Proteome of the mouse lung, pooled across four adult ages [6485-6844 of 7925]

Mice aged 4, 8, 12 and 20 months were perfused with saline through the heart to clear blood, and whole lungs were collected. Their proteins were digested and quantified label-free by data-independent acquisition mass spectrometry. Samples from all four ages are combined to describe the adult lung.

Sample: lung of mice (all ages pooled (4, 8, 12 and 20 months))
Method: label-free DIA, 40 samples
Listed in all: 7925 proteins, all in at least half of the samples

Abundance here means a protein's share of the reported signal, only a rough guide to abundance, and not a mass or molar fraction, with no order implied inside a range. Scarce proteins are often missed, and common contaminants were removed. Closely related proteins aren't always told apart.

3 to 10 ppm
Abhd6 Monoacylglycerol lipase ABHD6 [Q8R2Y0]
Acbd6 Acyl-CoA-binding domain-containing protein 6 [Q9D061]
Accs 1-aminocyclopropane-1-carboxylate synthase-like protein 1 [A2AIG8]
Angel2 Protein angel homolog 2 [Q8K1C0]
Arhgef25 Rho guanine nucleotide exchange factor 25 [Q9CWR0]
Arhgef38 Rho guanine nucleotide exchange factor 38 [Q80VK6]
Aven Cell death regulator Aven [Q9D9K3]
Bbs4 BBSome complex member BBS4 [Q8C1Z7]
Bbs5 BBSome complex member BBS5 [Q9CZQ9]
Bbs7 BBSome complex member BBS7 [Q8K2G4]
Bod1l Biorientation of chromosomes in cell division protein 1-like 1 [E9Q6J5]
Cactin Splicing factor Cactin [Q9CS00]
Camk1d Calcium/calmodulin-dependent protein kinase type 1D [Q8BW96]
Capsl Calcyphosin-like protein [Q6P8Y1]
Cblb E3 ubiquitin-protein ligase CBL-B [Q3TTA7]
Ccdc137 Coiled-coil domain-containing protein 137 [Q8R0K4]
Ccdc9b Coiled-coil domain-containing protein 9B [A3KGF9]
Ccn1 CCN family member 1 [P18406]
Ccnt1 Cyclin-T1 [Q9QWV9]
Cd109 CD109 antigen [Q8R422]
Cdc123 Translation initiation factor eIF2 assembly protein [Q8CII2]
Cdhr4 Cadherin-related family member 4 [H3BJZ2]
Cep41 Centrosomal protein of 41 kDa [Q99NF3]
Ces3a Carboxylesterase 3A [Q63880]
Cfap298 Cilia- and flagella-associated protein 298 [Q8BL95]
Cfap57 Cilia- and flagella-associated protein 57 [Q9D180]
Clpb Mitochondrial disaggregase [Q60649]
Ddhd2 Triacylglycerol hydrolase DDHD2 [Q80Y98]
Dph5 Diphthine methyl ester synthase [Q9CWQ0]
Eeig2 EEIG family member 2 [Q8BQS4]
Efcab10 EF-hand calcium-binding domain-containing protein 10 [Q9D581]
Faim Fas apoptotic inhibitory molecule 1 [Q9WUD8]
Fam83h Protein FAM83H [Q148V8]
Fam8a1 Family with sequence similarity 8, member A1 [Q3URQ4]
Fchsd2 F-BAR and double SH3 domains protein 2 [Q3USJ8]
Fstl1 Follistatin-related protein 1 [Q62356]
Fxn Frataxin, mitochondrial [O35943]
Fxyd3 FXYD domain-containing ion transport regulator 3 [Q61835]
Gm49342 Inosine phosphorylase [A0A2I3BQH2]
Gtf2e2 General transcription factor IIE subunit 2 [Q9D902]
H2-DMa Class II histocompatibility antigen, M alpha chain [Q31621]
Heph Hephaestin [Q9Z0Z4]
Hikeshi Protein Hikeshi [Q9DD02]
Hpf1 Histone PARylation factor 1 [Q8CFE2]
Hps3 BLOC-2 complex member HPS3 [Q91VB4]
Ifit2 Interferon-induced protein with tetratricopeptide repeats 2 [Q64112]
Ighv1-61 Ig heavy chain V region 3 [P01749]
Ighv14-1 Immunoglobulin heavy variable 14-1 [A0A075B5R4]
Igkv6-20 Immunoglobulin kappa chain variable 6-29 [A0A0G2JEI6]
Lias Lipoyl synthase, mitochondrial [Q99M04]
Lrrk1 Leucine-rich repeat serine/threonine-protein kinase 1 [Q3UHC2]
Mapkap1 Target of rapamycin complex 2 subunit MAPKAP1 [Q8BKH7]
Marf1 Meiosis regulator and mRNA stability factor 1 [Q8BJ34]
Maz Myc-associated zinc finger protein [P56671]
Mbd1 Methyl-CpG-binding domain protein 1 [Q9Z2E2]
Mcm3ap Germinal-center associated nuclear protein [Q9WUU9]
Med24 Mediator of RNA polymerase II transcription subunit 24 [Q99K74]
Micall1 MICAL-like protein 1 [Q8BGT6]
Mnat1 CDK-activating kinase assembly factor MAT1 [P51949]
Mrps18b Small ribosomal subunit protein mS40 [Q99N84]
Mrps31 Small ribosomal subunit protein mS31 [Q61733]
Mycbp2 E3 ubiquitin-protein ligase MYCBP2 [Q7TPH6]
Myo10 Unconventional myosin-X [F8VQB6]
Mzt1 Mitotic-spindle organizing protein 1 [Q8BUR9]
Naa12 N-terminal amino-acid N(alpha)-acetyltransferase NatA [Q9CQX6]
Nanp N-acylneuraminate-9-phosphatase [Q9CPT3]
Natd1 Protein NATD1 [Q9DBW3]
Ndufaf4 NADH dehydrogenase [ubiquinone] 1 alpha subcomplex assembly factor 4 [Q9D1H6]
Nfatc4 Nuclear factor of activated T-cells, cytoplasmic 4 [Q8K120]
Nmd3 60S ribosomal export protein NMD3 [Q99L48]
Notch3 Neurogenic locus notch homolog protein 3 [Q61982]
Nt5dc3 5'-nucleotidase domain-containing protein 3 [Q3UHB1]
Pank1 Pantothenate kinase 1 [Q8K4K6]
Papln Papilin [Q9EPX2]
Pex1 Peroxisomal ATPase PEX1 [Q5BL07]
Phf3 PHD finger protein 3 [B2RQG2]
Pick1 PRKCA-binding protein [Q62083]
Pigb GPI alpha-1,2-mannosyltransferase 3 [Q9JJQ0]
Plekhm1 Pleckstrin homology domain-containing family M member 1 [Q7TSI1]
Prex1 Phosphatidylinositol 3,4,5-trisphosphate-dependent Rac exchanger 1 protein [Q69ZK0]
Prkag2 5'-AMP-activated protein kinase subunit gamma-2 [Q91WG5]
Prkcg Protein kinase C gamma type [P63318]
Psme4 Proteasome activator complex subunit 4 [Q5SSW2]
Rab4a Ras-related protein Rab-4A [P56371]
Rai1 Retinoic acid-induced protein 1 [Q61818]
Rb1cc1 RB1-inducible coiled-coil protein 1 [Q9ESK9]
Rbm4b RNA-binding protein 4B [Q8VE92]
Retsat All-trans-retinol 13,14-reductase [Q64FW2]
Rnf126 E3 ubiquitin-protein ligase RNF126 [Q91YL2]
Sh3pxd2b SH3 and PX domain-containing protein 2B [A2AAY5]
Sharpin Sharpin [Q91WA6]
Shfl Shiftless antiviral inhibitor of ribosomal frameshifting protein homolog [Q8CAK3]
Sirt7 NAD-dependent protein deacetylase sirtuin-7 [Q8BKJ9]
Slc43a2 Large neutral amino acids transporter small subunit 4 [Q8CGA3]
Smg8 Nonsense-mediated mRNA decay factor SMG8 [Q8VE18]
Snrk SNF-related serine/threonine-protein kinase [Q8VDU5]
Snx19 Sorting nexin-19 [Q6P4T1]
Snx24 Sorting nexin-24 [Q9CRB0]
Snx25 Sorting nexin-25 [Q3ZT31]
Svep1 Sushi, von Willebrand factor type A, EGF and pentraxin domain-containing protein 1 [A2AVA0]
Tbp TATA-box-binding protein [P29037]
Tead1 Transcriptional enhancer factor TEF-1 [P30051]
Tekt2 Tektin-2 [Q922G7]
Tmem126b Complex I assembly factor TMEM126B, mitochondrial [Q9D1R1]
Tmem223 Transmembrane protein 223 [Q9CQE2]
Tnfsf12 Tumor necrosis factor ligand superfamily member 12 [O54907]
Traf1 TNF receptor-associated factor 1 [P39428]
Trim32 E3 ubiquitin-protein ligase TRIM32 [Q8CH72]
Trmt1 tRNA (guanine(26)-N(2))-dimethyltransferase [Q3TX08]
Ttyh3 Protein tweety homolog 3 [Q6P5F7]
Ube2j1 Ubiquitin-conjugating enzyme E2 J1 [Q9JJZ4]
Ube3b Ubiquitin-protein ligase E3B [Q9ES34]
Utp3 Something about silencing protein 10 [Q9JI13]
Virma Protein virilizer homolog [A2AIV2]
Vps37b Vacuolar protein sorting-associated protein 37B [Q8R0J7]
Wdsub1 WD repeat, SAM and U-box domain-containing protein 1 [Q9D0I6]
Zdhhc6 Palmitoyltransferase ZDHHC6 [Q9CPV7]
Zer1 Protein zer-1 homolog [Q80ZJ6]
Znf219 Zinc finger protein 219 [Q6IQX8]

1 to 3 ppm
2310022A10Rik RIKEN cDNA 2310022A10 gene [A0A087WRI8]
2700097O09Rik RIKEN cDNA 2700097O09 gene [Q6PGK3]
9930111J21Rik1 RIKEN cDNA 9930111J21 gene 1 [Q5SVP0]
Acer3 Alkaline ceramidase 3 [Q9D099]
Adap2 Arf-GAP with dual PH domain-containing protein 2 [Q8R2V5]
Adcy6 Adenylate cyclase type 6 [Q01341]
Afap1l2 Actin filament-associated protein 1-like 2 [Q5DTU0]
Afg2a ATPase family gene 2 protein homolog A [Q3UMC0]
Aftph Aftiphilin [Q80WT5]
Agtpbp1 Cytosolic carboxypeptidase 1 [Q641K1]
Akap1 A-kinase anchor protein 1, mitochondrial [O08715]
Akap6 A kinase (PRKA) anchor protein 6 [E9Q9K8]
Akr1c19 Aldo-keto reductase family 1, member C19 [G3X9Y6]
Alas1 5-aminolevulinate synthase, non-specific, mitochondrial [Q8VC19]
Aldh8a1 2-aminomuconic semialdehyde dehydrogenase [Q8BH00]
Alg12 Dol-P-Man:Man(7)GlcNAc(2)-PP-Dol alpha-1,6-mannosyltransferase [Q8VDB2]
Amotl1 Angiomotin-like protein 1 [Q9D4H4]
Amotl2 Angiomotin-like protein 2 [Q8K371]
Anapc7 Anaphase-promoting complex subunit 7 [Q9WVM3]
Apc Adenomatous polyposis coli protein [Q61315]
Arap2 Arf-GAP with Rho-GAP domain, ANK repeat and PH domain-containing protein 2 [Q8BZ05]
Arhgap4 Rho GTPase-activating protein 4 [B1AUX5]
Arhgef28 Rho guanine nucleotide exchange factor 28 [P97433]
Arhgef40 Rho guanine nucleotide exchange factor 40 [Q3UPH7]
Arid2 AT-rich interactive domain-containing protein 2 [E9Q7E2]
Arxes1/Arxes2 Adipocyte-related X-chromosome expressed sequence 1 [C0HK79]
Asf1a Histone chaperone ASF1A [Q9CQE6]
Atf7 Cyclic AMP-dependent transcription factor ATF-7 [Q8R0S1]
Atl1 Atlastin-1 [Q8BH66]
Atp11b Phospholipid-transporting ATPase IF [Q6DFW5]
Atp6ap2 Renin receptor [Q9CYN9]
Atpaf2 ATP synthase mitochondrial F1 complex assembly factor 2 [Q91YY4]
Atrn Attractin [Q9WU60]
B4gat1 Beta-1,4-glucuronyltransferase 1 [Q8BWP8]
Brat1 Integrator complex assembly factor BRAT1 [Q8C3R1]
Cadm4 Cell adhesion molecule 4 [Q8R464]
Ccdc170 Coiled-coil domain-containing 170 [D3YXL0]
Ccdc33 Coiled-coil domain-containing protein 33 [Q3ULW6]
Ccrl2 C-C chemokine receptor-like 2 [O35457]
Cd22 B-cell receptor CD22 [P35329]
Cd5 T-cell surface glycoprotein CD5 [P13379]
Cdc26 Anaphase-promoting complex subunit CDC26 [Q99JP4]
Cfhr1 Complement factor H-related 1 [Q61406]
Chmp4c Charged multivesicular body protein 4c [Q9D7F7]
Clec10a C-type lectin domain family 10 member A [P49300]
Clec16a Protein CLEC16A [Q80U30]
Clk3 Dual specificity protein kinase CLK3 [O35492]
Clock Circadian locomoter output cycles protein kaput [O08785]
Cluap1 Clusterin-associated protein 1 [Q8R3P7]
Cnot11 CCR4-NOT transcription complex subunit 11 [Q9CWN7]
Crbn Protein cereblon [Q8C7D2]
Crp C-reactive protein [P14847]
Crtap Cartilage-associated protein [Q9CYD3]
Ctnnbip1 Beta-catenin-interacting protein 1 [Q9JJN6]
Ctnnd2 Catenin delta-2 [O35927]
Cuedc1 CUE domain-containing protein 1 [Q8R3V6]
Cyp2a12 Cytochrome P450 2A12 [P56593]
Dap Death-associated protein 1 [Q91XC8]
Dcp1b mRNA-decapping enzyme 1B [Q3U564]
Dgka Diacylglycerol kinase alpha [O88673]
Dhx32 Putative pre-mRNA-splicing factor ATP-dependent RNA helicase DHX32 [Q8BZS9]
Dhx58 ATP-dependent RNA helicase DHX58 [Q99J87]
Dhx8 ATP-dependent RNA helicase DHX8 [A2A4P0]
Diaph3 Protein diaphanous homolog 3 [Q9Z207]
Dmpk Myotonin-protein kinase [P54265]
Dnah10 Dynein, axonemal, heavy chain 10 [D3YYQ8]
Dock11 Dedicator of cytokinesis protein 11 [A2AF47]
Dpysl4 Dihydropyrimidinase-related protein 4 [O35098]
Ehbp1 EH domain-binding protein 1 [Q69ZW3]
Ehmt1 Histone-lysine N-methyltransferase EHMT1 [Q5DW34]
Enpp1 Ectonucleotide pyrophosphatase/phosphodiesterase family member 1 [P06802]
Ep400 E1A-binding protein p400 [Q8CHI8]
Esf1 ESF1 homolog [Q3V1V3]
Exd2 Exonuclease 3'-5' domain-containing protein 2 [Q8VEG4]
Extl3 Exostosin-like 3 [Q9WVL6]
Fam50a Protein FAM50A [Q9WV03]
Fbxl15 F-box/LRR-repeat protein 15 [Q91W61]
Fbxo21 F-box only protein 21 [Q8VDH1]
Fbxo38 F-box only protein 38 [Q8BMI0]
Fbxw11 F-box/WD repeat-containing protein 11 [Q5SRY7]
Fgd2 FYVE, RhoGEF and PH domain-containing protein 2 [Q8BY35]
Fhip1a FHF complex subunit HOOK-interacting protein 1A [Q505K2]
Gan Gigaxonin [Q8CA72]
Gimap9 GTPase IMAP family member 9 [G3X987]
Gle1 mRNA export factor GLE1 [Q8R322]
Glp1r Glucagon-like peptide 1 receptor [O35659]
Gm42715 Snf2-related CREBBP activator protein [A0A087WNL7]
Gnb5 Guanine nucleotide-binding protein subunit beta-5 [P62881]
Golph3l Golgi phosphoprotein 3-like [Q8R088]
Gramd4 GRAM domain-containing protein 4 [Q8CB44]
Gstm6 Glutathione S-transferase Mu 6 [O35660]
Gtf2e1 General transcription factor IIE subunit 1 [Q9D0D5]
Heatr1 HEAT repeat-containing protein 1 [G3X9B1]
Hhatl Protein-cysteine N-palmitoyltransferase HHAT-like protein [Q9D1G3]
Hif1an Hypoxia-inducible factor 1-alpha inhibitor [Q8BLR9]
Hps6 BLOC-2 complex member HPS6 [Q8BLY7]
Igfbp5 Insulin-like growth factor-binding protein 5 [Q07079]
Ighv1-39 Immunoglobulin heavy variable 1-39 [A0A075B5V5]
Ighv1-74 Immunoglobulin heavy variable V1-74 [A0A0G2JGK2]
Ighv2-9-1 Immunoglobulin heavy variable 2-9-1 [A0A075B697]
Itprid2 Protein ITPRID2 [Q922B9]
Jmjd7 Bifunctional peptidase and (3S)-lysyl hydroxylase Jmjd7 [P0C872]
Kat8 Histone acetyltransferase KAT8 [Q9D1P2]
Klhl41 Kelch-like protein 41 [A2AUC9]
Larp4 La-related protein 4 [Q8BWW4]
Lipg Endothelial lipase [Q9WVG5]
Lmod3 Leiomodin-3 [E9QA62]
Lrrc41 Leucine-rich repeat-containing protein 41 [Q8K1C9]
Lrsam1 E3 ubiquitin-protein ligase LRSAM1 [Q80ZI6]
Ly6g2 Lymphocyte antigen 6 complex, locus G2 [A0A087WQT1]
Lzts2 Leucine zipper putative tumor suppressor 2 [Q91YU6]
Madd MAP kinase-activating death domain protein [Q80U28]
Maf1 Repressor of RNA polymerase III transcription MAF1 homolog [Q9D0U6]
Map2k7 Dual specificity mitogen-activated protein kinase kinase 7 [Q8CE90]
Mcub Calcium uniporter regulatory subunit MCUb, mitochondrial [Q810S1]
Med22 Mediator of RNA polymerase II transcription subunit 22 [Q62276]
Med30 Mediator of RNA polymerase II transcription subunit 30 [Q9CQI9]
Med6 Mediator of RNA polymerase II transcription subunit 6 [Q921D4]
Mettl1 tRNA (guanine-N(7)-)-methyltransferase [Q9Z120]
Miga2 Mitoguardin 2 [Q8BK03]
Mki67 Proliferation marker protein Ki-67 [E9PVX6]
Mmp3 Stromelysin-1 [P28862]
Mns1 Meiosis-specific nuclear structural protein 1 [Q61884]
Mon1b Vacuolar fusion protein MON1 homolog B [Q8BMQ8]
Mrpl3 Large ribosomal subunit protein uL3m [Q99N95]
Mrpl44 Large ribosomal subunit protein mL44 [Q9CY73]
Mrpl55 Large ribosomal subunit protein mL55 [Q9CZ83]
Mvd Diphosphomevalonate decarboxylase [Q99JF5]
Myl6b Myosin light chain 6B [Q8CI43]
Mzt2 Mitotic-spindle organizing protein 2 [Q9CQ25]
N4bp3 NEDD4-binding protein 3 [Q8C7U1]
Naa16 N-alpha-acetyltransferase 16, NatA auxiliary subunit [Q9DBB4]
Nab2 NGFI-A-binding protein 2 [Q61127]
Nbn Nibrin [Q9R207]
Ncoa3 Nuclear receptor coactivator 3 [O09000]
Ncor2 Nuclear receptor corepressor 2 [Q9WU42]
Ndel1 Nuclear distribution protein nudE-like 1 [Q9ERR1]
Nfkbie NF-kappa-B inhibitor epsilon [O54910]
Nhsl2 NHS-like protein 2 [B1AXH1]
Nol6 Nucleolar protein 6 [Q8R5K4]
Nr1d1 Nuclear receptor subfamily 1 group D member 1 [Q3UV55]
Nrp2 Neuropilin-2 [O35375]
Nsa2 Ribosome biogenesis protein NSA2 homolog [Q9CR47]
Nsmaf Protein FAN [O35242]
Odad4 Outer dynein arm-docking complex subunit 4 [Q9D4B2]
Optn Optineurin [Q8K3K8]
P2rx1 P2X purinoceptor 1 [P51576]
Padi2 Protein-arginine deiminase type-2 [Q08642]
Pamr1 Inactive serine protease PAMR1 [Q8BU25]
Pdcd11 Protein RRP5 homolog [Q6NS46]
Pdcd2 Programmed cell death protein 2 [P46718]
Pelo Protein pelota homolog [Q80X73]
Plxdc1 Plexin domain-containing protein 1 [Q91ZV7]
Poc5 Centrosomal protein POC5 [Q9DBS8]
Pole3 DNA polymerase epsilon subunit 3 [Q9JKP7]
Polr3a DNA-directed RNA polymerase subunit [B2RXC6]
Pom121 Nuclear envelope pore membrane protein POM 121 [Q8K3Z9]
Pou2f1 POU domain, class 2, transcription factor 1 [P25425]
Ppm1m Protein phosphatase 1M [Q8BU27]
Ppp1r1b Protein phosphatase 1 regulatory subunit 1B [Q60829]
Prune2 Protein prune homolog 2 [Q52KR3]
Psme3ip1 PSME3-interacting protein [Q91WE2]
Psmg4 Proteasome assembly chaperone 4 [P0C7N9]
Pstpip2 Proline-serine-threonine phosphatase-interacting protein 2 [Q99M15]
Pyurf Protein preY, mitochondrial [Q9D1C3]
Q5EBG8 Uncharacterized protein C1orf50 homolog
Qrsl1 Glutamyl-tRNA(Gln) amidotransferase subunit A, mitochondrial [Q9CZN8]
Rab11fip2 Rab11 family-interacting protein 2 [G3XA57]
Rab19 Ras-related protein Rab-19 [P35294]
Rab3il1 Guanine nucleotide exchange factor for Rab-3A [Q8VDV3]
Rab3ip Rab-3A-interacting protein [Q68EF0]
Rabepk Rab9 effector protein with kelch motifs [Q8VCH5]
Rabl3 Rab-like protein 3 [Q9D4V7]
Raver2 Ribonucleoprotein PTB-binding 2 [Q7TPD6]
Rbm45 RNA-binding protein 45 [Q8BHN5]
Rbp2 Retinol-binding protein 2 [Q08652]
Rbx1 E3 ubiquitin-protein ligase RBX1 [P62878]
Retreg2 Reticulophagy regulator 2 [Q6NS82]
Rhag Ammonium transporter Rh type A [Q9QUT0]
Rnaseh2a Ribonuclease H2 subunit A [Q9CWY8]
Rnasel 2-5A-dependent ribonuclease [Q05921]
Rnd3 Rho-related GTP-binding protein RhoE [P61588]
Rrad GTP-binding protein RAD [O88667]
S100a14 Protein S100-A14 [Q9D2Q8]
Sav1 Protein salvador homolog 1 [Q8VEB2]
Sema3g Semaphorin-3G [Q4LFA9]
Senp3 Sentrin-specific protease 3 [Q9EP97]
Serinc1 Serine incorporator 1 [Q9QZI8]
Sh3rf2 E3 ubiquitin-protein ligase SH3RF2 [Q8BZT2]
Shprh E3 ubiquitin-protein ligase SHPRH [Q7TPQ3]
Sirt1 NAD-dependent protein deacetylase sirtuin-1 [Q923E4]
Slc12a6 Solute carrier family 12 member 6 [Q924N4]
Slc1a1 Excitatory amino acid transporter 3 [P51906]
Slc27a2 Long-chain fatty acid transport protein 2 [O35488]
Slc30a6 Zinc transporter 6 [Q8BJM5]
Slc35a2 UDP-galactose translocator [Q9R0M8]
Smarcc1 SWI/SNF complex subunit SMARCC1 [P97496]
Smarcd1 SWI/SNF-related matrix-associated actin-dependent regulator of chromatin subfamily D member 1 [Q61466]
Smurf2 E3 ubiquitin-protein ligase SMURF2 [A2A5Z6]
Spp2 Secreted phosphoprotein 24 [Q8K1I3]
Sppl2a Signal peptide peptidase-like 2A [Q9JJF9]
Ssh1 Protein phosphatase Slingshot homolog 1 [Q76I79]
St3gal4 CMP-N-acetylneuraminate-beta-galactosamide-alpha-2,3-sialyltransferase 4 [Q91Y74]
Steep1 STING ER exit protein [Q8VDP2]
Ston2 Stonin-2 [Q8BZ60]
Strada STE20-related kinase adapter protein alpha [Q3UUJ4]
Sult2b1 Sulfotransferase 2B1 [O35400]
Suz12 Polycomb protein Suz12 [Q80U70]
Swi5 DNA repair protein SWI5 homolog [Q8K3D3]
Syne3 Nesprin-3 [Q4FZC9]
Synpo2l Synaptopodin 2-like protein [Q8BWB1]
Taf6l TAF6-like RNA polymerase II p300/CBP-associated factor-associated factor 65 kDa subunit 6L [Q8R2K4]
Tcf25 Ribosome quality control complex subunit TCF25 [Q8R3L2]
Timmdc1 Complex I assembly factor TIMMDC1, mitochondrial [Q8BUY5]
Tmem115 Transmembrane protein 115 [Q9WUH1]
Tmem143 Transmembrane protein 143 [Q8VD26]
Tmem175 Endosomal/lysosomal proton channel TMEM175 [Q9CXY1]
Tmem50a Transmembrane protein 50A [Q9CXL1]
Trim26 Tripartite motif-containing protein 26 [Q99PN3]
Trim33 E3 ubiquitin-protein ligase TRIM33 [Q99PP7]
Trip4 Activating signal cointegrator 1 [Q9QXN3]
Trmt1l tRNA (guanine(27)-N(2))-dimethyltransferase [A2RSY6]
Trmu Mitochondrial tRNA-specific 2-thiouridylase 1 [Q9DAT5]
Tsc1 Hamartin [Q9EP53]
Tsc22d2 TSC22 domain family protein 2 [E9Q7M2]
Txlng Gamma-taxilin [Q8BHN1]
Unkl Putative E3 ubiquitin-protein ligase UNKL [Q5FWH2]
Uqcc3 Ubiquinol-cytochrome-c reductase complex assembly factor 3 [Q8K2T4]
Usp16 Ubiquitin carboxyl-terminal hydrolase 16 [Q99LG0]
Vmp1 Vacuole membrane protein 1 [Q99KU0]
Vps13d Vacuolar protein sorting 13D [B1ART1]
Wdr46 WD repeat-containing protein 46 [Q9Z0H1]
Wwtr1 WW domain-containing transcription regulator protein 1 [Q9EPK5]
Xxylt1 Xyloside xylosyltransferase 1 [Q3U4G3]
Yif1a Protein YIF1A [Q91XB7]
Zfand3 AN1-type zinc finger protein 3 [Q497H0]
Zfand6 AN1-type zinc finger protein 6 [Q9DCH6]
Zfp36l1 mRNA decay activator protein ZFP36L1 [P23950]
Znf148 Zinc finger protein 148 [Q61624]
Znf787 Zinc finger protein 787 [Q8BIF9]
Zswim8 Zinc finger SWIM domain-containing protein 8 [Q3UHH1]